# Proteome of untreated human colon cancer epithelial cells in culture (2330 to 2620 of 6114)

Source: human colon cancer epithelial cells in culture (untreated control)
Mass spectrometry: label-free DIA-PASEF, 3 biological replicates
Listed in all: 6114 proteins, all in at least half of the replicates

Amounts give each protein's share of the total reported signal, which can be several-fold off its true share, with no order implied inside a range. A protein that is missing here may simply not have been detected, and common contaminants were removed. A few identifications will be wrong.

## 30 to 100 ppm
ABCF3 (ATP-binding cassette sub-family F member 3); ABHD11 (sn-1-specific diacylglycerol lipase ABHD11); ABI1 (Abl interactor 1); ACAT2 (Acetyl-CoA acetyltransferase, cytosolic); ACSL5 (Long-chain-fatty-acid--CoA ligase 5); ADNP (Activity-dependent neuroprotector homeobox protein); AGL (Glycogen debranching enzyme); AIFM2 (Ferroptosis suppressor protein 1); ANAPC16 (Anaphase-promoting complex subunit 16); ANKHD1 (Ankyrin repeat and KH domain-containing protein 1); AP1S3 (AP-1 complex subunit sigma-3); AP2S1 (AP-2 complex subunit sigma); AP3B1 (AP-3 complex subunit beta-1); AP3M1 (AP-3 complex subunit mu-1); APOBEC3C (DNA dC->dU-editing enzyme APOBEC-3C); ARFGAP1 (ADP-ribosylation factor GTPase-activating protein 1); ASH2L (Set1/Ash2 histone methyltransferase complex subunit ASH2); ASL (Argininosuccinate lyase); ATAD1 (Outer mitochondrial transmembrane helix translocase); ATG5 (Autophagy protein 5); ATP6V1F (V-type proton ATPase subunit F); CASP6 (Caspase-6); CASP8 (Caspase-8); CCDC186 (Coiled-coil domain-containing protein 186); CCDC43 (Coiled-coil domain-containing protein 43); CCDC6 (Coiled-coil domain-containing protein 6); CCNK (Cyclin-K); CDK5RAP3 (CDK5 regulatory subunit-associated protein 3).
CEP131 (Centrosomal protein of 131 kDa); CETN3 (Centrin-3); CHEK1 (Serine/threonine-protein kinase Chk1); CHMP3 (Charged multivesicular body protein 3); CIAO1 (Probable cytosolic iron-sulfur protein assembly protein CIAO1); CKS2 (Cyclin-dependent kinases regulatory subunit 2); CLIP1 (CAP-Gly domain-containing linker protein 1); CMSS1 (Protein CMSS1); CNOT9 (CCR4-NOT transcription complex subunit 9); COMMD8 (COMM domain-containing protein 8); COX7A2L (Cytochrome c oxidase subunit 7A2-like, mitochondrial); CPSF3 (Cleavage and polyadenylation specificity factor subunit 3); CREB1 (Cyclic AMP-responsive element-binding protein 1); CSK (Tyrosine-protein kinase CSK); CSNK1E (Casein kinase I isoform epsilon); CTDP1 (RNA polymerase II subunit A C-terminal domain phosphatase); CWC27 (Spliceosome-associated protein CWC27 homolog); DCAF13 (DDB1- and CUL4-associated factor 13); DCK (Deoxycytidine kinase); DCTN1 (Dynactin subunit 1); DCUN1D1 (DCN1-like protein 1); DDI2 (Protein DDI1 homolog 2); DDX19B (ATP-dependent RNA helicase DDX19B); DDX20 (Probable ATP-dependent RNA helicase DDX20); DDX49 (Probable ATP-dependent RNA helicase DDX49); DHCR24 (Delta(24)-sterol reductase); DHX16 (Pre-mRNA-splicing factor ATP-dependent RNA helicase DHX16); DHX37 (Probable ATP-dependent RNA helicase DHX37).
DNAJC3 (DnaJ homolog subfamily C member 3); DNMT3B (DNA (cytosine-5)-methyltransferase 3B); DNPH1 (5-hydroxymethyl-dUMP N-hydrolase); DPF2 (Zinc finger protein ubi-d4); DPYSL3 (Dihydropyrimidinase-related protein 3); DUS2 (tRNA-dihydrouridine(20) synthase [NAD(P)+]-like); EARS2 (Nondiscriminating glutamyl-tRNA synthetase EARS2, mitochondrial); ECI2 (Enoyl-CoA delta isomerase 2); EEA1 (Early endosome antigen 1); EGLN1 (Egl nine homolog 1); EHMT1 (Histone-lysine N-methyltransferase EHMT1); EIF2B2 (Translation initiation factor eIF2B subunit beta); EMC2 (ER membrane protein complex subunit 2); ESPN (Espin); FAM50A (Protein FAM50A); FAM91A1 (Protein FAM91A1); FKBP9 (Peptidyl-prolyl cis-trans isomerase FKBP9); FNBP1L (Formin-binding protein 1-like); FRG1 (Protein FRG1); FTO (Alpha-ketoglutarate-dependent dioxygenase FTO); FUCA2 (Plasma alpha-L-fucosidase); GALM (Galactose mutarotase); GATAD2A (Transcriptional repressor p66-alpha); GBF1 (Golgi-specific brefeldin A-resistance guanine nucleotide exchange factor 1); GINS4 (DNA replication complex GINS protein SLD5); GLG1 (Golgi apparatus protein 1); GLRX5 (Glutaredoxin-related protein 5, mitochondrial); GMPPB (Mannose-1-phosphate guanylyltransferase catalytic subunit beta).
GMPR2 (GMP reductase 2); GNG7 (Guanine nucleotide-binding protein G(I)/G(S)/G(O) subunit gamma-7); GNPAT (Dihydroxyacetone phosphate acyltransferase); GOLGA4 (Golgin subfamily A member 4); GOSR2 (Golgi SNAP receptor complex member 2); GPX1 (Glutathione peroxidase 1); GPX4 (Phospholipid hydroperoxide glutathione peroxidase GPX4); GTSE1 (G2 and S phase-expressed protein 1); GYS1 (Glycogen [starch] synthase, muscle); HDDC2 (5'-deoxynucleotidase HDDC2); HGS (Hepatocyte growth factor-regulated tyrosine kinase substrate); HLA-B (HLA class I histocompatibility antigen, B alpha chain); HLA-C (HLA class I histocompatibility antigen, C alpha chain); HSDL2 (Hydroxysteroid dehydrogenase-like protein 2); HTATIP2 (Protein HTATIP2); IFT25 (Intraflagellar transport protein 25 homolog); IK (Protein Red); KAT7 (Histone acetyltransferase KAT7); KDSR (3-ketodihydrosphingosine reductase); KIF22 (Kinesin-like protein KIF22); KIFBP (KIF-binding protein); KPNA4 (Importin subunit alpha-3); KRI1 (Protein KRI1 homolog); LAMC1 (Laminin subunit gamma-1); LARP7 (La-related protein 7); LCMT1 (Leucine carboxyl methyltransferase 1); LDAH (Lipid droplet-associated hydrolase); LPP (Lipoma-preferred partner).
LRRFIP2 (Leucine-rich repeat flightless-interacting protein 2); LSG1 (Large subunit GTPase 1 homolog); LSM14A (Protein LSM14 homolog A); LSR (Lipolysis-stimulated lipoprotein receptor); LUZP1 (Leucine zipper protein 1); LYN (Tyrosine-protein kinase Lyn); LYPLA2 (Acyl-protein thioesterase 2); MACF1 (Microtubule-actin cross-linking factor 1, isoforms 6/7); MACROD1 (ADP-ribose glycohydrolase MACROD1); MAD2L1 (Mitotic spindle assembly checkpoint protein MAD2A); MAP1S (Microtubule-associated protein 1S); MAP2K3 (Dual specificity mitogen-activated protein kinase kinase 3); MED12 (Mediator of RNA polymerase II transcription subunit 12); MEPCE (7SK snRNA methylphosphate capping enzyme); METTL16 (RNA N(6)-adenosine-methyltransferase METTL16); METTL3 (N(6)-adenosine-methyltransferase catalytic subunit METTL3); MGME1 (Mitochondrial genome maintenance exonuclease 1); MNAT1 (CDK-activating kinase assembly factor MAT1); MOGS (Mannosyl-oligosaccharide glucosidase); MPHOSPH10 (U3 small nucleolar ribonucleoprotein protein MPP10); MRPL10 (Large ribosomal subunit protein uL10m); MRPL14 (Large ribosomal subunit protein uL14m); MRPL16 (Large ribosomal subunit protein uL16m); MRPL24 (Large ribosomal subunit protein uL24m); MRPL38 (Large ribosomal subunit protein mL38); MRPL43 (Large ribosomal subunit protein mL43); MRPL47 (Large ribosomal subunit protein uL29m); MRPL58 (Large ribosomal subunit protein mL62).
MTX1 (Metaxin-1); NAA25 (N-alpha-acetyltransferase 25, NatB auxiliary subunit); NAPRT (Nicotinate phosphoribosyltransferase); NAT1 (Arylamine N-acetyltransferase 1); NAV3 (Neuron navigator 3); NCAPD2 (Condensin complex subunit 1); NCBP3 (Nuclear cap-binding protein subunit 3); NDUFA12 (NADH dehydrogenase [ubiquinone] 1 alpha subcomplex subunit 12); NDUFB5 (NADH dehydrogenase [ubiquinone] 1 beta subcomplex subunit 5, mitochondrial); NDUFB9 (NADH dehydrogenase [ubiquinone] 1 beta subcomplex subunit 9); NDUFS5 (NADH dehydrogenase [ubiquinone] iron-sulfur protein 5); NDUFV3 (NADH dehydrogenase [ubiquinone] flavoprotein 3, mitochondrial); NEMF (Ribosome quality control complex subunit NEMF); NHERF2 (Na(+)/H(+) exchange regulatory cofactor NHE-RF2); NLRP2 (NACHT, LRR and PYD domains-containing protein 2); NOL10 (Nucleolar protein 10); NOL6 (Nucleolar protein 6); NOP14 (Nucleolar protein 14); NUDT12 (NAD-capped RNA hydrolase NUDT12); NUDT2 (Bis(5'-nucleosyl)-tetraphosphatase [asymmetrical]); NUDT3 (Diphosphoinositol polyphosphate phosphohydrolase 1); NUP153 (Nuclear pore complex protein Nup153); NUP205 (Nuclear pore complex protein Nup205); NUP35 (Nucleoporin NUP35); NUP85 (Nuclear pore complex protein Nup85); OAS3 (2'-5'-oligoadenylate synthase 3); OCLN (Occludin); PACSIN3 (Protein kinase C and casein kinase substrate in neurons protein 3).
PAK4 (Serine/threonine-protein kinase PAK 4); PALS2 (Protein PALS2); PAPSS2 (Bifunctional 3'-phosphoadenosine 5'-phosphosulfate synthase 2); PARD3 (Partitioning defective 3 homolog); PARN (Poly(A)-specific ribonuclease PARN); PCYT1A (Choline-phosphate cytidylyltransferase A); PCYT2 (Ethanolamine-phosphate cytidylyltransferase); PDCD11 (Protein RRP5 homolog); PDE4DIP (Myomegalin); PDE6D (Retinal rod rhodopsin-sensitive cGMP 3',5'-cyclic phosphodiesterase subunit delta); PDPR (Pyruvate dehydrogenase phosphatase regulatory subunit, mitochondrial); PEX14 (Peroxisomal membrane protein PEX14); PGM2L1 (Glucose 1,6-bisphosphate synthase); PGP (Glycerol-3-phosphate phosphatase); PHF5A (PHD finger-like domain-containing protein 5A); PIH1D1 (PIH1 domain-containing protein 1); PIK3C2A (Phosphatidylinositol 4-phosphate 3-kinase C2 domain-containing subunit alpha); PITRM1 (Presequence protease, mitochondrial); PKN1 (Serine/threonine-protein kinase N1); PLCG1 (1-phosphatidylinositol 4,5-bisphosphate phosphodiesterase gamma-1); PLEKHA5 (Pleckstrin homology domain-containing family A member 5); PLOD2 (Procollagen-lysine,2-oxoglutarate 5-dioxygenase 2); PML (Protein PML); PNO1 (RNA-binding protein PNO1); POFUT1 (GDP-fucose protein O-fucosyltransferase 1); POGLUT3 (Protein O-glucosyltransferase 3); POLA2 (DNA polymerase alpha subunit B); POLD1 (DNA polymerase delta catalytic subunit).
POLE2 (DNA polymerase epsilon subunit 2); POLR1B (DNA-directed RNA polymerase I subunit RPA2); POLR2B (DNA-directed RNA polymerase II subunit RPB2); POMP (Proteasome maturation protein); PPFIBP1 (Liprin-beta-1); PPM1A (Protein phosphatase 1A); PPP6C (Serine/threonine-protein phosphatase 6 catalytic subunit); PPP6R3 (Serine/threonine-protein phosphatase 6 regulatory subunit 3); PRPS1 (Ribose-phosphate pyrophosphokinase 1); PSMG3 (Proteasome assembly chaperone 3); PTP4A1 (Protein tyrosine phosphatase type IVA 1); QRICH1 (Transcriptional regulator QRICH1); RAB11FIP1 (Rab11 family-interacting protein 1); RAB4A (Ras-related protein Rab-4A); RBBP9 (Serine hydrolase RBBP9); RBM42 (RNA-binding protein 42); RCOR1 (REST corepressor 1); RELA (Transcription factor p65); RFC1 (Replication factor C subunit 1); RFX1 (MHC class II regulatory factor RFX1); RHOG (Rho-related GTP-binding protein RhoG); RHOT1 (Mitochondrial Rho GTPase 1); RIPK2 (Receptor-interacting serine/threonine-protein kinase 2); RMDN1 (Regulator of microtubule dynamics protein 1); RNF114 (E3 ubiquitin-protein ligase RNF114); RNF126 (E3 ubiquitin-protein ligase RNF126); RNF20 (E3 ubiquitin-protein ligase BRE1A); RPS6KA3 (Ribosomal protein S6 kinase alpha-3).
RRP7A (Ribosomal RNA-processing protein 7 homolog A); RSU1 (Ras suppressor protein 1); RTCA (RNA 3'-terminal phosphate cyclase); RTF2 (Replication termination factor 2); SARS2 (Serine--tRNA ligase, mitochondrial); SCAF1 (Splicing factor, arginine/serine-rich 19); SDF4 (45 kDa calcium-binding protein); SEPHS1 (Selenide, water dikinase 1); SIKE1 (Suppressor of IKBKE 1); SKA3 (Spindle and kinetochore-associated protein 3); SLAIN2 (SLAIN motif-containing protein 2); SLC25A10 (Mitochondrial dicarboxylate carrier); SLK (STE20-like serine/threonine-protein kinase); SMAD2 (Mothers against decapentaplegic homolog 2); SMARCC2 (SWI/SNF complex subunit SMARCC2); SMARCD2 (SWI/SNF-related matrix-associated actin-dependent regulator of chromatin subfamily D member 2); SMCHD1 (Structural maintenance of chromosomes flexible hinge domain-containing protein 1); SMG6 (Telomerase-binding protein EST1A); SNAPC4 (snRNA-activating protein complex subunit 4); SNRNP27 (U4/U6.U5 small nuclear ribonucleoprotein 27 kDa protein); SP1 (Transcription factor Sp1); SPATS2 (Spermatogenesis-associated serine-rich protein 2); SPHK2 (Sphingosine kinase 2); STAT3 (Signal transducer and activator of transcription 3); SUPT6H (Transcription elongation factor SPT6); SUPV3L1 (ATP-dependent RNA helicase SUPV3L1, mitochondrial); SURF6 (Surfeit locus protein 6); SYMPK (Symplekin).
TACC1 (Transforming acidic coiled-coil-containing protein 1); TBC1D15 (TBC1 domain family member 15); TBC1D24 (TBC1 domain family member 24); TBC1D4 (TBC1 domain family member 4); TBCD (Tubulin-specific chaperone D); TBRG4 (FAST kinase domain-containing protein 4); TERF2 (Telomeric repeat-binding factor 2); TFB2M (Dimethyladenosine transferase 2, mitochondrial); THOC1 (THO complex subunit 1); THUMPD3 (tRNA (guanine(6)-N(2))-methyltransferase THUMP3); TMED5 (Transmembrane emp24 domain-containing protein 5); TNKS1BP1 (182 kDa tankyrase-1-binding protein); TNPO3 (Transportin-3); TOMM6 (Mitochondrial import receptor subunit TOM6 homolog); TPP1 (Tripeptidyl-peptidase 1); TRMT10A (tRNA methyltransferase 10 homolog A); TRMT5 (tRNA (guanine(37)-N(1))-methyltransferase); TSR3 (18S rRNA aminocarboxypropyltransferase); TXLNG (Gamma-taxilin); TXNDC9 (Thioredoxin domain-containing protein 9); UBE2E3 (Ubiquitin-conjugating enzyme E2 E3); UBP1 (Upstream-binding protein 1); UCK2 (Uridine-cytidine kinase 2); USP8 (Ubiquitin carboxyl-terminal hydrolase 8); UTP20 (Small subunit processome component 20 homolog); UTP6 (U3 small nucleolar RNA-associated protein 6 homolog); VAC14 (Protein VAC14 homolog); VAPB (Vesicle-associated membrane protein-associated protein B/C).
VPS41 (Vacuolar protein sorting-associated protein 41 homolog); WDR26 (WD repeat-containing protein 26); WDR44 (WD repeat-containing protein 44); WDR75 (WD repeat-containing protein 75); YES1 (Tyrosine-protein kinase Yes); YLPM1 (YLP motif-containing protein 1); YY1 (Transcriptional repressor protein YY1); ZBTB21 (Zinc finger and BTB domain-containing protein 21); ZFAND1 (AN1-type zinc finger protein 1); ZMYND8 (MYND-type zinc finger-containing chromatin reader ZMYND8); ZNHIT3 (Zinc finger HIT domain-containing protein 3).